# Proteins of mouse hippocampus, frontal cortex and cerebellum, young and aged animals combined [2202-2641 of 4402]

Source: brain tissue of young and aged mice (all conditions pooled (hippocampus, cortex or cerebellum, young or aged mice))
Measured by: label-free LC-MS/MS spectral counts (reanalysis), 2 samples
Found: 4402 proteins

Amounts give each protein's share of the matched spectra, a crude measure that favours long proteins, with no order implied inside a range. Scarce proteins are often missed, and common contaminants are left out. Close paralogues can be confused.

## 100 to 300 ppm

| gene name | protein |
| --- | --- |
| Aacs | Acetoacetyl-CoA synthetase |
| Abcf1 | ATP-binding cassette sub-family F member 1 |
| Abhd10 | Palmitoyl-protein thioesterase ABHD10, mitochondrial |
| Abraxas2 | BRISC complex subunit Abraxas 2 |
| Acbd6 | Acyl-CoA-binding domain-containing protein 6 |
| Acox1 | Peroxisomal acyl-coenzyme A oxidase 1 |
| Acp6 | Lysophosphatidic acid phosphatase type 6 |
| Actl6b | Actin-like protein 6B |
| Acyp1 | Acylphosphatase-1 |
| Adcy2 | Adenylate cyclase type 2 |
| Adgrl1 | Adhesion G protein-coupled receptor L1 |
| Adissp | Adipose-secreted signaling protein |
| Adrm1 | Proteasomal ubiquitin receptor ADRM1 |
| Aifm3 | Apoptosis-inducing factor 3 |
| Aldh3b1 | Aldehyde dehydrogenase family 3 member B1 |
| Alpl | Alkaline phosphatase, tissue-nonspecific isozyme |
| Ankrd29 | Ankyrin repeat domain 29 |
| Anln | Anillin |
| Arf5 | ADP-ribosylation factor 5 |
| Arfgef1 | Brefeldin A-inhibited guanine nucleotide-exchange protein 1 |
| Arglu1 | Arginine and glutamate-rich protein 1 |
| Arhgef9 | Rho guanine nucleotide exchange factor 9 |
| Arih1 | E3 ubiquitin-protein ligase ARIH1 |
| Arl6ip5 | PRA1 family protein 3 |
| Armc8 | Armadillo repeat-containing protein 8 |
| Arsb | Arylsulfatase B |
| Arxes1 | Adipocyte-related X-chromosome expressed sequence 1 |
| Asah1 | Acid ceramidase |
| Ate1 | Arginyl-tRNA--protein transferase 1 |
| Atg4b | Cysteine protease ATG4B |
| Atg7 | Ubiquitin-like modifier-activating enzyme ATG7 |
| Atp13a1 | Endoplasmic reticulum transmembrane helix translocase |
| Atp6v1g1 | V-type proton ATPase subunit G 1 |
| Bcat2 | Branched-chain-amino-acid aminotransferase, mitochondrial |
| Bltp1 | Bridge-like lipid transfer protein family member 1 |
| Bpnt2 | Golgi-resident adenosine 3',5'-bisphosphate 3'-phosphatase |
| Bub3 | Mitotic checkpoint protein BUB3 |
| Cacna1b | Voltage-dependent N-type calcium channel subunit alpha-1B |
| Cacnb1 | Voltage-dependent L-type calcium channel subunit beta-1 |
| Cadm1 | Cell adhesion molecule 1 |
| Cadm4 | Cell adhesion molecule 4 |
| Carmil2 | Capping protein, Arp2/3 and myosin-I linker protein 2 |
| Cavin1 | Caveolae-associated protein 1 |
| Cbarp | Voltage-dependent calcium channel beta subunit-associated regulatory protein |
| Cbs | Cystathionine beta-synthase |
| Ccdc90b | Coiled-coil domain-containing protein 90B, mitochondrial |
| Ccz1 | Vacuolar fusion protein CCZ1 homolog |
| Cd200 | OX-2 membrane glycoprotein |
| Cdc42ep4 | Cdc42 effector protein 4 |
| Cdh11 | Cadherin-11 |
| Cdh2 | Cadherin-2 |
| Cdk16 | Cyclin-dependent kinase 16 |
| Cdk17 | Cyclin-dependent kinase 17 |
| Celf1 | CUGBP Elav-like family member 1 |
| Cenpv | Centromere protein V |
| Cherp | Calcium homeostasis endoplasmic reticulum protein |
| Chid1 | Chitinase domain-containing protein 1 |
| Chm | Rab proteins geranylgeranyltransferase component A 1 |
| Chmp7 | Charged multivesicular body protein 7 |
| Chp1 | Calcineurin B homologous protein 1 |
| Clic6 | Chloride intracellular channel protein 6 |
| Cnnm1 | Metal transporter CNNM1 |
| Cnr1 | Cannabinoid receptor 1 |
| Cntnap4 | Contactin-associated protein-like 4 |
| Col6a3 | Collagen alpha-3(VI) chain |
| Coq5 | 2-methoxy-6-polyprenyl-1,4-benzoquinol methylase, mitochondrial |
| Coq6 | Ubiquinone biosynthesis monooxygenase COQ6, mitochondrial |
| Cox6a1 | Cytochrome c oxidase subunit 6A1, mitochondrial |
| Cpeb3 | Cytoplasmic polyadenylation element-binding protein 3 |
| Cplx2 | Complexin-2 |
| Cpne3 | Copine-3 |
| Crip2 | Cysteine-rich protein 2 |
| Cspg5 | Chondroitin sulfate proteoglycan 5 |
| Cstb | Cystatin-B |
| Ctcf | Transcriptional repressor CTCF |
| Ctnna3 | Catenin alpha-3 |
| Ctps1 | CTP synthase 1 |
| Ctsb | Cathepsin B |
| Cyp51a1 | Lanosterol 14-alpha demethylase |
| Cyria | CYFIP-related Rac1 interactor A |
| Czib | CXXC motif containing zinc binding protein |
| Dao | D-amino-acid oxidase |
| Dcxr | L-xylulose reductase |
| Ddost | Dolichyl-diphosphooligosaccharide--protein glycosyltransferase 48 kDa subunit |
| Ddx23 | Probable ATP-dependent RNA helicase DDX23 |
| Dguok | Deoxyguanosine kinase, mitochondrial |
| Dhrs7b | Dehydrogenase/reductase SDR family member 7B |
| Diaph2 | Protein diaphanous homolog 2 |
| Dmxl1 | DmX-like protein 1 |
| Dnajc16 | DnaJ homolog subfamily C member 16 |
| Dnal1 | Dynein axonemal light chain 1 |
| Dock1 | Dedicator of cytokinesis protein 1 |
| Dock7 | Dedicator of cytokinesis protein 7 |
| Drg1 | Developmentally-regulated GTP-binding protein 1 |
| Dynll1 | Dynein light chain 1, cytoplasmic |
| Ehd4 | EH domain-containing protein 4 |
| Eipr1 | EARP and GARP complex-interacting protein 1 |
| Emc2 | ER membrane protein complex subunit 2 |
| Eml2 | Echinoderm microtubule-associated protein-like 2 |
| Eml4 | Echinoderm microtubule-associated protein-like 4 |
| Endod1 | Endonuclease domain-containing 1 protein |
| Enoph1 | Enolase-phosphatase E1 |
| Ensa | Alpha-endosulfine |
| Epdr1 | Mammalian ependymin-related protein 1 |
| Eri3 | ERI1 exoribonuclease 3 |
| Evi5l | Ecotropic viral integration site 5 like |
| F3 | Tissue factor |
| Fam120c | Constitutive coactivator of PPAR-gamma-like protein 2 |
| Fam171b | Protein FAM171B |
| Fbxl16 | F-box/LRR-repeat protein 16 |
| Fbxo22 | F-box only protein 22 |
| Fhl1 | Four and a half LIM domains protein 1 |
| Fkbp15 | FK506-binding protein 15 |
| Fmn2 | Formin-2 |
| Fmr1 | Fragile X messenger ribonucleoprotein 1 |
| Fn3k | Fructosamine-3-kinase |
| Fto | Alpha-ketoglutarate-dependent dioxygenase FTO |
| Fxr1 | RNA-binding protein FXR1 |
| Gabbr1 | Gamma-aminobutyric acid type B receptor subunit 1 |
| Gbe1 | 1,4-alpha-glucan-branching enzyme |
| Gbf1 | Golgi-specific brefeldin A-resistance guanine nucleotide exchange factor 1 |
| Ggct | Gamma-glutamylcyclotransferase |
| Gid8 | Glucose-induced degradation protein 8 homolog |
| Glb1 | Beta-galactosidase |
| Gmds | GDP-mannose 4,6 dehydratase |
| Gmpr2 | GMP reductase 2 |
| Gnpda1 | Glucosamine-6-phosphate deaminase 1 |
| Grm5 | Metabotropic glutamate receptor 5 |
| Gss | Glutathione synthetase |
| Gstt1 | Glutathione S-transferase theta-1 |
| Gtpbp1 | GTP-binding protein 1 |
| Gucy1a1 | Guanylate cyclase soluble subunit alpha-1 |
| Guk1 | Guanylate kinase |
| H1f10 | H1.10 linker histone |
| H2ac21 | Histone H2A type 2-B |
| Hdgfl2 | Hepatoma-derived growth factor-related protein 2 |
| Hdgfl3 | Hepatoma-derived growth factor-related protein 3 |
| Hdhd2 | Haloacid dehalogenase-like hydrolase domain-containing protein 2 |
| Hdhd3 | Haloacid dehalogenase-like hydrolase domain-containing protein 3 |
| Hectd1 | E3 ubiquitin-protein ligase HECTD1 |
| Herc1 | HECT-type E3 ubiquitin transferase |
| Hmbs | Porphobilinogen deaminase |
| Hnrnpdl | Heterogeneous nuclear ribonucleoprotein D-like |
| Homer2 | Homer protein homolog 2 |
| Hpca | Neuron-specific calcium-binding protein hippocalcin |
| Hpx | Hemopexin |
| Hsd17b11 | Estradiol 17-beta-dehydrogenase 11 |
| Hspa13 | Heat shock 70 kDa protein 13 |
| Ilk | Scaffold protein ILK |
| Ilkap | Integrin-linked kinase-associated serine/threonine phosphatase 2C |
| Inpp5j | Phosphatidylinositol 4,5-bisphosphate 5-phosphatase A |
| Iqsec3 | IQ motif and SEC7 domain-containing protein 3 |
| Isca1 | Iron-sulfur cluster assembly 1 homolog, mitochondrial |
| Isyna1 | Inositol-3-phosphate synthase 1 |
| Itfg1 | T-cell immunomodulatory protein |
| Itgb8 | Integrin beta-8 |
| Jakmip2 | Janus kinase and microtubule interacting protein 2 |
| Jakmip3 | Janus kinase and microtubule-interacting protein 3 |
| Jam3 | Junctional adhesion molecule C |
| Jph3 | Junctophilin-3 |
| Katnb1 | Katanin p80 WD40 repeat-containing subunit B1 |
| Kctd8 | BTB/POZ domain-containing protein KCTD8 |
| Kgd4 | Alpha-ketoglutarate dehydrogenase component 4 |
| Kndc1 | Kinase non-catalytic C-lobe domain-containing protein 1 |
| Kyat3 | Kynurenine--oxoglutarate transaminase 3 |
| L2hgdh | L-2-hydroxyglutarate dehydrogenase, mitochondrial |
| Larp6 | La-related protein 6 |
| Lgi2 | Leucine-rich repeat LGI family member 2 |
| Lin7b | Protein lin-7 homolog B |
| Lmo7 | LIM domain only 7 |
| Lrba | Lipopolysaccharide-responsive and beige-like anchor protein |
| Lrrc40 | Leucine-rich repeat-containing protein 40 |
| Lrrc47 | Leucine-rich repeat-containing protein 47 |
| Lrrfip2 | Leucine-rich repeat flightless-interacting protein 2 |
| Lsm14b | Protein LSM14 homolog B |
| Luc7l | Putative RNA-binding protein Luc7-like 1 |
| Lztfl1 | Leucine zipper transcription factor-like protein 1 |
| Macrod1 | ADP-ribose glycohydrolase MACROD1 |
| Mapk10 | Mitogen-activated protein kinase 10 |
| Mapk9 | Mitogen-activated protein kinase 9 |
| Marcksl1 | MARCKS-related protein |
| Mdga2 | MAM domain-containing glycosylphosphatidylinositol anchor protein 2 |
| Mia2 | Melanoma inhibitory activity protein 2 |
| Micu3 | Calcium uptake protein 3, mitochondrial |
| Mlc1 | Membrane protein MLC1 |
| Mob4 | MOB-like protein phocein |
| Mrpl12 | Large ribosomal subunit protein bL12m |
| Mrps22 | Small ribosomal subunit protein mS22 |
| Mrps27 | Small ribosomal subunit protein mS27 |
| Mrps9 | Small ribosomal subunit protein uS9m |
| Mtap | S-methyl-5'-thioadenosine phosphorylase |
| Mtco1 | Cytochrome c oxidase subunit 1 |
| Mtfr1l | Mitochondrial fission regulator 1-like |
| Mtmr2 | Phosphatidylinositol-3,5-bisphosphate 3-phosphatase MTMR2 |
| Mtres1 | Mitochondrial transcription rescue factor 1 |
| Mtss1 | Protein MTSS 1 |
| Mvp | Major vault protein |
| Myo1c | Unconventional myosin-Ic |
| Naa10 | N-alpha-acetyltransferase 10 |
| Naa50 | N-alpha-acetyltransferase 50 |
| Nagk | N-acetyl-D-glucosamine kinase |
| Nap1l1 | Nucleosome assembly protein 1-like 1 |
| Ncbp1 | Nuclear cap-binding protein subunit 1 |
| Ndrg1 | Protein NDRG1 |
| Ndufa3 | NADH dehydrogenase [ubiquinone] 1 alpha subcomplex subunit 3 |
| Ndufa5 | NADH dehydrogenase [ubiquinone] 1 alpha subcomplex subunit 5 |
| Nek7 | Serine/threonine-protein kinase Nek7 |
| Ngef | Ephexin-1 |
| Nisch | Nischarin |
| Nolc1 | Nucleolar and coiled-body phosphoprotein 1 |
| Nova1 | RNA-binding protein Nova-1 |
| Npl | N-acetylneuraminate lyase |
| Nqo2 | Ribosyldihydronicotinamide dehydrogenase [quinone] |
| Nsun2 | RNA cytosine C(5)-methyltransferase NSUN2 |
| Nudt21 | Cleavage and polyadenylation specificity factor subunit 5 |
| Numbl | Numb-like protein |
| Nup107 | Nuclear pore complex protein Nup107 |
| Nup98 | Nuclear pore complex protein Nup98-Nup96 |
| Ociad2 | OCIA domain-containing protein 2 |
| Ogfrl1 | Opioid growth factor receptor-like protein 1 |
| Olfm3 | Noelin-3 |
| Pabpc4 | Polyadenylate-binding protein |
| Pde1b | Dual specificity calcium/calmodulin-dependent 3',5'-cyclic nucleotide phosphodiesterase 1B |
| Pde6d | Retinal rod rhodopsin-sensitive cGMP 3',5'-cyclic phosphodiesterase subunit delta |
| Pepd | Xaa-Pro dipeptidase |
| Pex19 | Peroxisomal biogenesis factor 19 |
| Pfdn5 | Prefoldin subunit 5 |
| Phf24 | PHD finger protein 24 |
| Pick1 | PRKCA-binding protein |
| Pip4k2b | Phosphatidylinositol 5-phosphate 4-kinase type-2 beta |
| Pitpnc1 | Cytoplasmic phosphatidylinositol transfer protein 1 |
| Pitpnm2 | Membrane-associated phosphatidylinositol transfer protein 2 |
| Plcd1 | 1-phosphatidylinositol 4,5-bisphosphate phosphodiesterase delta-1 |
| Plekhd1 | Pleckstrin homology domain-containing family D member 1 |
| Plxnc1 | Plexin-C1 |
| Pmpca | Mitochondrial-processing peptidase subunit alpha |
| Ppih | Peptidyl-prolyl cis-trans isomerase H |
| Ppip5k1 | Inositol hexakisphosphate and diphosphoinositol-pentakisphosphate kinase 1 |
| Ppp1r16b | Protein phosphatase 1 regulatory inhibitor subunit 16B |
| Ppp1r2 | Protein phosphatase inhibitor 2 |
| Ppp2r5b | Serine/threonine-protein phosphatase 2A 56 kDa regulatory subunit beta isoform |
| Ppp4r3a | Serine/threonine-protein phosphatase 4 regulatory subunit 3A |
| Ppp6r1 | Serine/threonine-protein phosphatase 6 regulatory subunit 1 |
| Prkar1b | cAMP-dependent protein kinase type I-beta regulatory subunit |
| Prkar2b | cAMP-dependent protein kinase type II-beta regulatory subunit |
| Prpf4 | U4/U6 small nuclear ribonucleoprotein Prp4 |
| Psmb2 | Proteasome subunit beta type-2 |
| Psmb3 | Proteasome subunit beta type-3 |
| Psmb4 | Proteasome subunit beta type-4 |
| Psme3 | Proteasome activator complex subunit 3 |
| Pten | Phosphatidylinositol 3,4,5-trisphosphate 3-phosphatase and dual-specificity protein phosphatase PTEN |
| Ptges2 | Prostaglandin E synthase 2 |
| Ptp4a2 | Protein tyrosine phosphatase type IVA 2 |
| Ptpn1 | Tyrosine-protein phosphatase non-receptor type 1 |
| Ptrh2 | Peptidyl-tRNA hydrolase 2, mitochondrial |
| Pycr2 | Pyrroline-5-carboxylate reductase 2 |
| Rab39b | Ras-related protein Rab-39B |
| Rab3b | Ras-related protein Rab-3B |
| Rab5a | Ras-related protein Rab-5A |
| Rab8b | Ras-related protein Rab-8B |
| Ralbp1 | RalA-binding protein 1 |
| Ralyl | RNA-binding Raly-like protein |
| Ranbp1 | Ran-specific GTPase-activating protein |
| Rap2a | Ras-related protein Rap-2a |
| Rasal2 | RAS protein activator like 2 |
| Rb1cc1 | RB1-inducible coiled-coil protein 1 |
| Rbm10 | RNA-binding protein 10 |
| Rbm14 | RNA-binding protein 14 |
| Rbp1 | Retinol-binding protein 1 |
| Rcc2 | Protein RCC2 |
| Rdh11 | Retinol dehydrogenase 11 |
| Rdh14 | Retinol dehydrogenase 14 |
| Reep1 | Receptor expression-enhancing protein 1 |
| Ric8a | Chaperone Ric-8A |
| Rida | 2-iminobutanoate/2-iminopropanoate deaminase |
| Rnf123 | E3 ubiquitin-protein ligase RNF123 |
| Rnf14 | E3 ubiquitin-protein ligase RNF14 |
| RO60 | RNA-binding protein Ro60 |
| Rpap3 | RNA polymerase II-associated protein 3 |
| Rpl18 | Large ribosomal subunit protein eL18 |
| Rpl18a | Large ribosomal subunit protein eL20 |
| Rpl22 | Large ribosomal subunit protein eL22 |
| Rpl36 | Large ribosomal subunit protein eL36 |
| Rpl37a | Large ribosomal subunit protein eL43 |
| Rplp2 | Large ribosomal subunit protein P2 |
| Rps10 | Small ribosomal subunit protein eS10 |
| Rps15a | Small ribosomal subunit protein uS8 |
| Rps5 | Small ribosomal subunit protein uS7 |
| S100b | Protein S100-B |
| S1pr1 | Sphingosine 1-phosphate receptor 1 |
| Sar1a | Small COPII coat GTPase SAR1A |
| Sar1b | Small COPII coat GTPase SAR1B |
| Sarm1 | NAD(+) hydrolase SARM1 |
| Scg2 | Secretogranin-2 |
| Scg3 | Secretogranin-3 |
| Scly | Selenocysteine lyase |
| Scn2b | Sodium channel regulatory subunit beta-2 |
| Scyl2 | SCY1-like protein 2 |
| Sema4d | Semaphorin-4D |
| Sephs1 | Selenide, water dikinase 1 |
| Serpina1b | Alpha-1-antitrypsin 1-2 |
| Sf3a2 | Splicing factor 3A subunit 2 |
| Sgpl1 | Sphingosine-1-phosphate lyase 1 |
| Sgtb | Small glutamine-rich tetratricopeptide repeat-containing protein beta |
| Sh3gl3 | Endophilin-A3 |
| Sh3glb1 | Endophilin-B1 |
| Sh3kbp1 | SH3 domain-containing kinase-binding protein 1 |
| Slc14a1 | Urea transporter 1 |
| Slc15a2 | Solute carrier family 15 member 2 |
| Slc16a1 | Monocarboxylate transporter 1 |
| Slc27a4 | Long-chain fatty acid transport protein 4 |
| Slc30a9 | Proton-coupled zinc antiporter SLC30A9, mitochondrial |
| Slc6a5 | Sodium- and chloride-dependent glycine transporter 2 |
| Slc8a2 | Sodium/calcium exchanger 2 |
| Slc9a1 | Sodium/hydrogen exchanger 1 |
| Smap2 | Stromal membrane-associated protein 2 |
| Snrpa | U1 small nuclear ribonucleoprotein A |
| Snta1 | Alpha-1-syntrophin |
| Snx14 | Sorting nexin-14 |
| Spart | Spartin |
| Sphkap | A-kinase anchor protein SPHKAP |
| Spire1 | Protein spire homolog 1 |
| Srr | Serine racemase |
| Srrm1 | Serine/arginine repetitive matrix protein 1 |
| Srsf5 | Serine/arginine-rich splicing factor 5 |
| Stk38l | Serine/threonine-protein kinase 38-like |
| Stoml2 | Stomatin-like protein 2, mitochondrial |
| Strn4 | Striatin-4 |
| Stt3b | Dolichyl-diphosphooligosaccharide--protein glycosyltransferase subunit STT3B |
| Stx5 | Syntaxin-5 |
| Sult4a1 | Sulfotransferase 4A1 |
| Syt11 | Synaptotagmin-11 |
| Syt3 | Synaptotagmin-3 |
| Taco1 | Translational activator of cytochrome c oxidase 1 |
| Tanc2 | Protein TANC2 |
| Tbc1d24 | TBC1 domain family member 24 |
| Tbc1d4 | TBC1 domain family member 4 |
| Tbc1d5 | TBC1 domain family member 5 |
| Tbcd | Tubulin-specific chaperone D |
| Tbce | Tubulin-specific chaperone E |
| Tbcel | Tubulin-specific chaperone cofactor E-like protein |
| Tbrg4 | FAST kinase domain-containing protein 4 |
| Tecr | Very-long-chain enoyl-CoA reductase |
| Tenm4 | Teneurin-4 |
| Tial1 | Nucleolysin TIAR |
| Tiam2 | Rho guanine nucleotide exchange factor TIAM2 |
| Tmcc2 | Transmembrane and coiled-coil domains protein 2 |
| Tmed2 | Transmembrane emp24 domain-containing protein 2 |
| Tmem35a | Novel acetylcholine receptor chaperone |
| Tomm5 | Mitochondrial import receptor subunit TOM5 homolog |
| Tpd52 | Tumor protein D52 |
| Trappc1 | Trafficking protein particle complex subunit 1 |
| Trappc12 | Trafficking protein particle complex subunit 12 |
| Trappc4 | Trafficking protein particle complex subunit 4 |
| Trim32 | E3 ubiquitin-protein ligase TRIM32 |
| Ttll12 | Tubulin--tyrosine ligase-like protein 12 |
| Ttr | Transthyretin |
| Txndc12 | Thioredoxin domain-containing protein 12 |
| Uba3 | NEDD8-activating enzyme E1 catalytic subunit |
| Uba5 | Ubiquitin-like modifier-activating enzyme 5 |
| Ube4b | Ubiquitin conjugation factor E4 B |
| Ublcp1 | Ubiquitin-like domain-containing CTD phosphatase 1 |
| Ubr1 | E3 ubiquitin-protein ligase UBR1 |
| Ubr3 | E3 ubiquitin-protein ligase UBR3 |
| Umps | Uridine 5'-monophosphate synthase |
| Usp31 | ubiquitinyl hydrolase 1 |
| Vps28 | Vacuolar protein sorting-associated protein 28 homolog |
| Vps33a | Vacuolar protein sorting-associated protein 33A |
| Vps36 | Vacuolar protein-sorting-associated protein 36 |
| Vps39 | Vam6/Vps39-like protein |
| Wasf3 | Actin-binding protein WASF3 |
| Wdfy1 | WD repeat and FYVE domain-containing protein 1 |
| Wdr13 | WD repeat-containing protein 13 |
| Wdr37 | WD repeat-containing protein 37 |
| Wdr45 | WD repeat domain phosphoinositide-interacting protein 4 |
| Xpot | Exportin-T |
| Ythdc1 | YTH domain-containing protein 1 |
| Ythdf3 | YTH domain-containing family protein 3 |
| Zdhhc5 | Palmitoyltransferase ZDHHC5 |
| Zfyve1 | Zinc finger FYVE domain-containing protein 1 |

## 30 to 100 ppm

| symbol | description |
| --- | --- |
| Alad | Delta-aminolevulinic acid dehydratase |
| Astn1 | Astrotactin-1 |
| Cdh13 | Cadherin-13 |
| Chn2 | Beta-chimaerin |
| Cisd3 | CDGSH iron-sulfur domain-containing protein 3, mitochondrial |
| Cpne2 | Copine-2 |
| Crk | Adapter molecule crk |
| Csnk1e | Casein kinase I isoform epsilon |
| Dlgap2 | Disks large-associated protein 2 |
| Dmac2l | ATP synthase subunit s, mitochondrial |
| Esyt1 | Extended synaptotagmin-1 |
| Fkbp5 | Peptidyl-prolyl cis-trans isomerase FKBP5 |
| Fnbp1l | Formin-binding protein 1-like |
| Gabra6 | Gamma-aminobutyric acid receptor subunit alpha-6 |
| Git2 | ARF GTPase-activating protein GIT2 |
| Gnai3 | Guanine nucleotide-binding protein G(i) subunit alpha-3 |
| Gng13 | Guanine nucleotide-binding protein G(I)/G(S)/G(O) subunit gamma-13 |
| Gpc1 | Glypican-1 |
| Gpc4 | Glypican-4 |
| Gprasp1 | G-protein coupled receptor-associated sorting protein 1 |
| Grm2 | Metabotropic glutamate receptor 2 |
| Gstm7 | Glutathione S-transferase Mu 7 |
| Hbs1l | HBS1-like protein |
| Hcn2 | Potassium/sodium hyperpolarization-activated cyclic nucleotide-gated channel 2 |
| Kiaa1549 | UPF0606 protein KIAA1549 |
| Kng1 | Kininogen-1 |
| Krt18 | Keratin, type I cytoskeletal 18 |
| Ksr1 | Kinase suppressor of Ras 1 |
| Lingo1 | Leucine-rich repeat and immunoglobulin-like domain-containing nogo receptor-interacting protein 1 |
| Lpgat1 | Acyl-CoA:lysophosphatidylglycerol acyltransferase 1 |
| Map4k5 | Mitogen-activated protein kinase kinase kinase kinase 5 |
| Mrs2 | Magnesium transporter MRS2 homolog, mitochondrial |
| Msh2 | DNA mismatch repair protein Msh2 |
| Mug1 | Murinoglobulin-1 |
| Mycbp2 | E3 ubiquitin-protein ligase MYCBP2 |
| Nrgn | Neurogranin |
| Nwd2 | NACHT and WD repeat domain-containing protein 2 |
| Patj | InaD-like protein |
| Plch2 | 1-phosphatidylinositol 4,5-bisphosphate phosphodiesterase eta-2 |
| Ppp1r12b | Protein phosphatase 1 regulatory subunit 12B |
| Ppp1r13b | Apoptosis-stimulating of p53 protein 1 |
| Prelp | Prolargin |
| Rgs8 | Regulator of G-protein signaling 8 |
| Rras | Ras-related protein R-Ras |
| Rundc3a | RUN domain-containing protein 3A |
| Sec24c | SEC24 homolog C, COPII coat complex component |
| Selenoo | Protein adenylyltransferase SelO, mitochondrial |
| Shoc2 | Leucine-rich repeat protein SHOC-2 |
| Sin3a | Paired amphipathic helix protein Sin3a |
| Slc25a20 | Mitochondrial carnitine/acylcarnitine carrier protein |
| Stat3 | Signal transducer and activator of transcription 3 |
| Stau2 | Double-stranded RNA-binding protein Staufen homolog 2 |
| Strip2 | Striatin-interacting proteins 2 |
| Tacc2 | Transforming acidic coiled-coil-containing protein 2 |
| Tagln2 | Transgelin-2 |
| Tpp1 | Tripeptidyl-peptidase 1 |
| Ubxn7 | UBX domain-containing protein 7 |
| Vamp1 | Vesicle-associated membrane protein 1 |
| Zc3h15 | Zinc finger CCCH domain-containing protein 15 |
| Znf207 | BUB3-interacting and GLEBS motif-containing protein ZNF207 |